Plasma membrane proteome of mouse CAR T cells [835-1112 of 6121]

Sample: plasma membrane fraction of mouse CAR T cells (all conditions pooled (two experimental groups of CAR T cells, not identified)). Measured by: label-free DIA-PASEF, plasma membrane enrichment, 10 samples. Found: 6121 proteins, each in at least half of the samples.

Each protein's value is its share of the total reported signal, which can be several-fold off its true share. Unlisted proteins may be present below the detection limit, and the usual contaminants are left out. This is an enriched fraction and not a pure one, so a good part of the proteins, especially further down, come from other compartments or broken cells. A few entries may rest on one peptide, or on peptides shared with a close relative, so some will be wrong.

Syncrip: 0.015%; Aldh2: 0.015%; Gpx4: 0.015%; Ak4: 0.015%; Cct7: 0.015%; Ndufa10: 0.015%; Snrnp70: 0.015%; Heatr3: 0.014%; Nasp: 0.014%; Ide: 0.014%; Flna: 0.014%; Aph1a: 0.014%; Kars1: 0.014%; Epb41l2: 0.014%; Nup62: 0.014%; Rigi: 0.014%; Il1rap: 0.014%; Dtl: 0.014%; Dhx15: 0.014%; Psmd13: 0.014%; Mcm2: 0.014%.
Slc4a2: 0.014%; Fus: 0.014%; Atp13a3: 0.014%; Lgals3: 0.014%; Ahcy: 0.014%; Clptm1: 0.014%; Gatd3: 0.014%; Rplp2: 0.014%; Gnb1: 0.014%; Hnrnpd: 0.014%; Scfd1: 0.014%; Cdk6: 0.014%; Slc25a12: 0.014%; Dock2: 0.014%; Cct8: 0.014%; Gpc1: 0.014%; Anxa4: 0.014%; Sdf4: 0.014%; Ola1: 0.014%; Aars1: 0.014%; Rplp1: 0.014%.
Ece1: 0.014%; Nln: 0.014%; Ufsp2: 0.014%; Arf4: 0.014%; Tpm4: 0.014%; Supt16h: 0.014%; Comt: 0.014%; Srsf4: 0.014%; Trim28: 0.014%; Glipr1: 0.014%; Phb2: 0.014%; Gcat: 0.014%; Celsr1: 0.014%; Gpx1: 0.014%; Rpl17: 0.014%; Pycr2: 0.014%; Ppp1ca: 0.013%; Nras: 0.013%; Fas: 0.013%; Dhx9: 0.013%; Arl6ip5: 0.013%.
Hook1: 0.013%; Bin2: 0.013%; Adpgk: 0.013%; Snd1: 0.013%; Cox6c: 0.013%; Grb2: 0.013%; Gm12250: 0.013%; Snap23: 0.013%; Txndc12: 0.013%; Rcn2: 0.013%; Aldh9a1: 0.013%; Bclaf1: 0.013%; Ddx17: 0.013%; Sigirr: 0.013%; Clpx: 0.013%; Rrp1b: 0.013%; Ssbp1: 0.013%; Isg20: 0.013%; Eif3a: 0.013%; Capn2: 0.013%; Mcm6: 0.013%.
Gna11: 0.013%; Cers5: 0.013%; Ccdc88b: 0.013%; Degs1: 0.013%; Ggt1: 0.013%; Agpat3: 0.013%; Sh3bp1: 0.013%; Naxd: 0.013%; Lamp1: 0.013%; Ap2b1: 0.013%; Ptk2b: 0.013%; Cnnm3: 0.013%; Rell1: 0.013%; Gsr: 0.013%; Vps35: 0.013%; Tmx4: 0.013%; Atxn2l: 0.013%; Matr3: 0.013%; Il2rb: 0.013%; Spcs3: 0.013%; Tomm40: 0.013%.
Cd274: 0.013%; Ilf3: 0.013%; Ezr: 0.012%; Slc25a13: 0.012%; Macf1: 0.012%; Capn1: 0.012%; Usp9x: 0.012%; Flvcr1: 0.012%; Psmd8: 0.012%; Selenoi: 0.012%; Mecr: 0.012%; Cisd1: 0.012%; Rpl35: 0.012%; Mrpl19: 0.012%; Rcn1: 0.012%; Prdx6: 0.012%; Ldah: 0.012%; Map4k1: 0.012%; Ctps1: 0.012%; Acadvl: 0.012%; Aaas: 0.012%.
Nbeal2: 0.012%; Dnajc7: 0.012%; Snrpd2: 0.012%; Stt3b: 0.012%; P2ry14: 0.012%; Elavl1: 0.012%; Nedd4: 0.012%; Nono: 0.012%; Stoml2: 0.012%; Ap1g1: 0.012%; Adsl: 0.012%; Slc9a1: 0.012%; Rrm1: 0.012%; Gorasp2: 0.012%; Sh2d1a: 0.012%; Psma1: 0.012%; Tubal3: 0.012%; Mydgf: 0.012%; Rps26: 0.012%; Msh2: 0.012%; Cd74: 0.012%.
Cyp20a1: 0.012%; Efr3a: 0.012%; Mcm4: 0.012%; Hspbp1: 0.012%; Mdh1: 0.012%; Puf60: 0.012%; Cog7: 0.012%; Sec63: 0.012%; St14: 0.012%; Pi4ka: 0.012%; Cdk1: 0.012%; Set: 0.012%; Tmem87a: 0.012%; Hcls1: 0.012%; Tnfsf11: 0.012%; Arf6: 0.012%; Hnrnph1: 0.012%; Uso1: 0.012%; Tnpo2: 0.012%; Serinc3: 0.012%; Crtam: 0.012%.
Cycs: 0.012%; Dag1: 0.012%; Ube2n: 0.012%; Cox5b: 0.012%; Atp5mf: 0.011%; Sell: 0.011%; Atp5mg: 0.011%; Nsun2: 0.011%; Nup160: 0.011%; Abcd1: 0.011%; Msh6: 0.011%; Galk1: 0.011%; Atp5mc2/Atp5mc3/Atp5mc1: 0.011%; Slc16a10: 0.011%; Coch: 0.011%; Il17ra: 0.011%; Get3: 0.011%; Rars1: 0.011%; Tgfbi: 0.011%; Akap8: 0.011%; Tbrg4: 0.011%.
Jak3: 0.011%; Bcap29: 0.011%; Acbd3: 0.011%; Eif5b: 0.011%; Lgals8: 0.011%; Mars1: 0.011%; Snrpg: 0.011%; Anxa5: 0.011%; Psmb2: 0.011%; Isoc2a: 0.011%; Trmt112: 0.011%; Lamp2: 0.011%; Vars1: 0.011%; Srprb: 0.011%; Tmem248: 0.011%; Cybc1: 0.011%; Diaph1: 0.011%; Hscb: 0.011%; Acot8: 0.011%; Cyc1: 0.011%; Eif2b5: 0.011%.
Wdr1: 0.011%; Anxa11: 0.011%; Larp4: 0.011%; Acad9: 0.011%; Cd4: 0.011%; Psmd2: 0.011%; Pear1: 0.011%; Atp5f1e: 0.011%; Pin1: 0.011%; Kit: 0.011%; Clybl: 0.011%; Far1: 0.011%; Arpc5: 0.011%; Ecpas: 0.011%; UPF0729 protein C18orf32 homolog (Q91WE4): 0.011%; Prps1: 0.011%; Lamtor1: 0.011%; Sppl2a: 0.011%; Galnt1: 0.011%; Ech1: 0.011%; Arhgef2: 0.011%.
Acot13: 0.011%; Psmd12: 0.011%; Hacd3: 0.011%; Cct3: 0.011%; Cnnm2: 0.011%; Cd72: 0.011%; Caprin1: 0.011%; Rragc: 0.01%; Rps17: 0.01%; Golga5: 0.01%; Pals2: 0.01%; Ndufaf7: 0.01%; Fkbp3: 0.01%; Rpl13: 0.01%; Mlec: 0.01%; Crot: 0.01%; Psmc1: 0.01%; Tmed4: 0.01%; Plxdc2: 0.01%; Dhfr: 0.01%; Atp6v1b2: 0.01%.
Pa2g4: 0.01%; Dhcr24: 0.01%; Rcsd1: 0.01%; Samhd1: 0.01%; Raly: 0.01%; Tgtp2/Tgtp1: 0.01%; Rexo2: 0.01%; Pdk3: 0.01%; Psme2: 0.01%; Eif4g2: 0.01%; Rer1: 0.01%; Gpr68: 0.01%; Ubr5: 0.01%; Atp6v1e1: 0.01%; Naxe: 0.01%; Fxyd5: 0.01%; Ptgr3: 0.01%; Stx7: 0.01%; Themis: 0.01%; Ifnar2: 0.01%; Htatip2: 0.01%.
Tmem33: 0.01%; Ube4a: 0.01%; Ywhah: 0.01%; Fdx1: 0.01%; Eci2: 0.01%.